# Proximity partners of ephrin-B1 (EFNB1) in unstimulated human HEK293 T-REx cells: EFNB1-miniTurbo versus cytoplasmic YFP-miniTurbo

Ephrin-B1 is a transmembrane ligand for EPH receptor tyrosine kinases, and it can also signal into its own cell ('reverse signaling') once an EPH receptor binds it. Here EFNB1 was fused to miniTurbo, a fast promiscuous biotin ligase, and expressed from an inducible locus in HEK293 T-REx cells. Nearby proteins were biotinylated for 20 minutes, captured on streptavidin and identified by mass spectrometry. The comparison is against a YFP-miniTurbo fusion that spreads through the cytoplasm, and both cultures were overlaid with parental HEK293 T-REx cells, which carry little EPH receptor and do not trigger ephrin-B phosphorylation.

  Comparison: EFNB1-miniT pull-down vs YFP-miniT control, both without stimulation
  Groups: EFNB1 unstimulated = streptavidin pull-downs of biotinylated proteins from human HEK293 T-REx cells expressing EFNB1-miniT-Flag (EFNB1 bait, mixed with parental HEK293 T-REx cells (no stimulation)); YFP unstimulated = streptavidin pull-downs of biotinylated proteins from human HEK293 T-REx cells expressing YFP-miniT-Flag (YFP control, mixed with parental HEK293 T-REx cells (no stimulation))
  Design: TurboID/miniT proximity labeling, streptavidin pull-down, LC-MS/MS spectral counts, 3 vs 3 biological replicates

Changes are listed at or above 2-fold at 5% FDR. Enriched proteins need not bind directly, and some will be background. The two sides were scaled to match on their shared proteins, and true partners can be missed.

Of 2932 proteins tested, 78 were enriched.

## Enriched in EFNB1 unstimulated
GPRIN1 (G protein-regulated inducer of neurite outgrowth 1): 28x, 3/3 agree, q=0.03; BAIAP2 (BAR/IMD domain-containing adapter protein 2): 20x, 3/3 agree, q=0.004; TNIK (TRAF2 and NCK-interacting protein kinase): 19x, 3/3 agree, q=0.01; ADGRL2 (Adhesion G protein-coupled receptor L2): 18x, 3/3 agree, q=0.006; ANK3 (Ankyrin-3): 16x, 3/3 agree, q=0.03; GAB1 (GRB2-associated-binding protein 1): 16x, 3/3 agree, q=0.02; WDR6 (WD repeat-containing protein 6): 16x, 3/3 agree, q=0.01; PIK3R1 (Phosphatidylinositol 3-kinase regulatory subunit alpha): 15x, 3/3 agree, q=0.01; SPTAN1 (Spectrin alpha chain, non-erythrocytic 1): 14x, 3/3 agree, q=0.008; DSG2 (Desmoglein-2): 12x, 3/3 agree, q=0.04; PHACTR4 (Phosphatase and actin regulator 4): 12x, 3/3 agree, q=0.01; EPS8 (Epidermal growth factor receptor kinase substrate 8): 12x, 3/3 agree, q=0.02; NECTIN2 (Nectin-2): 12x, 3/3 agree, q=0.03; SNAP23 (Synaptosomal-associated protein 23): 11x, 3/3 agree, q=0.02; PARD6B (Partitioning defective 6 homolog beta): 11x, 3/3 agree, q=0.02; BAIAP2L1 (BAR/IMD domain-containing adapter protein 2-like 1): 10x, 3/3 agree, q=0.008; WDR48 (WD repeat-containing protein 48): 10x, 3/3 agree, q=0.01; CTNND1 (Catenin delta-1): 9.8x, 3/3 agree, q=0.01.
NCKAP1 (Nck-associated protein 1): 9.6x, 3/3 agree, q=0.01; FCHSD2 (F-BAR and double SH3 domains protein 2): 8.8x, 3/3 agree, q=0.04; EPB41L4B (Band 4.1-like protein 4B): 8.6x, 3/3 agree, q=0.03; MARK3 (Non-specific serine/threonine protein kinase): 8.3x, 3/3 agree, q=0.04; OCLN (Occludin): 8.2x, 3/3 agree, q=0.01; SPTBN1 (Spectrin beta chain, non-erythrocytic 1): 8x, 3/3 agree, q=0.01; B2M (Beta-2-microglobulin): 7.9x, 3/3 agree, q=0.04; PLEKHA5 (Pleckstrin homology domain-containing family A member 5): 7.9x, 3/3 agree, q=0.01; SRGAP2 (SLIT-ROBO Rho GTPase-activating protein 2): 7.2x, 3/3 agree, q=0.01; EPB41 (Protein 4.1): 7.1x, 3/3 agree, q=0.01; STXBP3 (Syntaxin-binding protein 3): 7.1x, 3/3 agree, q=0.03; FERMT2 (Fermitin family homolog 2): 7.1x, 3/3 agree, q=0.04; FLOT2 (Flotillin): 6.9x, 3/3 agree, q=0.01; BICD1 (Protein bicaudal D homolog 1): 6.3x, 3/3 agree, q=0.04; ADD3 (Gamma-adducin): 6.2x, 3/3 agree, q=0.04; EPB41L2 (Band 4.1-like protein 2): 6x, 3/3 agree, q=0.008; CTNNA1 (Catenin alpha-1): 5.6x, 3/3 agree, q=0.01; EPB41L3 (Band 4.1-like protein 3): 5.5x, 3/3 agree, q=0.01.
MB21D2 (Nucleotidyltransferase MB21D2): 5.4x, 3/3 agree, q=0.01; MINK1 (Misshapen-like kinase 1): 5.3x, 3/3 agree, q=0.03; NF2 (Merlin): 5.2x, 3/3 agree, q=0.05; SLC3A2 (Amino acid transporter heavy chain SLC3A2): 5.1x, 3/3 agree, q=0.05; AFDN (Afadin): 4.4x, 3/3 agree, q=0.02; ADD1 (Alpha-adducin): 4.1x, 3/3 agree, q=0.02.

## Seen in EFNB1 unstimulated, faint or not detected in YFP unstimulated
EFNB1 (Ephrin-B1): 3/3 replicates; EFNB2 (Ephrin-B2): 3/3 replicates; SLC4A7 (Sodium bicarbonate cotransporter 3): 3/3 replicates; USP6NL (USP6 N-terminal-like protein): 3/3 replicates; PCDH7 (Protocadherin-7): 3/3 replicates; LSR (Lipolysis-stimulated lipoprotein receptor): 3/3 replicates; CPNE8 (Copine-8): 3/3 replicates; NEO1 (Neogenin): 3/3 replicates; ZDHHC5 (Palmitoyltransferase ZDHHC5): 3/3 replicates.
ATP2B4 (Plasma membrane calcium-transporting ATPase 4): 3/3 replicates; PTPN13 (Tyrosine-protein phosphatase non-receptor type 13): 3/3 replicates; SLC39A10 (Zinc transporter ZIP10): 3/3 replicates; RASA3 (Ras GTPase-activating protein 3): 3/3 replicates; SLC4A2 (Anion exchange protein 2): 3/3 replicates; MCAM (Cell surface glycoprotein MUC18): 3/3 replicates; TENM3 (Teneurin-3): 3/3 replicates; PCDH19 (Protocadherin-19): 3/3 replicates; MARVELD2 (MARVEL domain-containing protein 2): 3/3 replicates.
CADM4 (Cell adhesion molecule 4): 3/3 replicates; NOTCH2 (Neurogenic locus notch homolog protein 2): 3/3 replicates; PLXNA1 (Plexin-A1): 3/3 replicates; CNKSR3 (Connector enhancer of kinase suppressor of ras 3): 3/3 replicates; FLVCR1 (Choline/ethanolamine transporter FLVCR1): 3/3 replicates; PIK3R2 (Phosphatidylinositol 3-kinase regulatory subunit beta): 3/3 replicates; STXBP1 (Syntaxin-binding protein 1): 3/3 replicates; PLXNB2 (Plexin-B2): 3/3 replicates; ROR2 (Tyrosine-protein kinase transmembrane receptor ROR2): 3/3 replicates.
PPFIA1 (Liprin-alpha-1): 3/3 replicates; MPZL1 (Myelin protein zero-like protein 1): 3/3 replicates; RELL1 (RELT-like protein 1): 3/3 replicates; HLA-A (HLA class I histocompatibility antigen, A alpha chain): 3/3 replicates; EPB41L1 (Band 4.1-like protein 1): 3/3 replicates; SLC39A6 (Zinc transporter ZIP6): 3/3 replicates; CDH2 (Cadherin-2): 3/3 replicates; SH3BP4 (SH3 domain-binding protein 4): 3/3 replicates; YES1 (Tyrosine-protein kinase Yes): 3/3 replicates.

Proteins enriched with EFNB1 are mostly plasma membrane and junctional proteins and their cortical adaptors: spectrins, ankyrin-3, 4.1-family proteins, occludin, nectin-2 and catenin delta-1. Known ephrin-B partners PTPN13 and EFNB2 appear only in the EFNB1 pull-downs, and PARD6B is strongly enriched with EFNB1. The control is cytoplasmic, so some of these may be general plasma membrane neighbours of any membrane-anchored bait and not specific partners of EFNB1.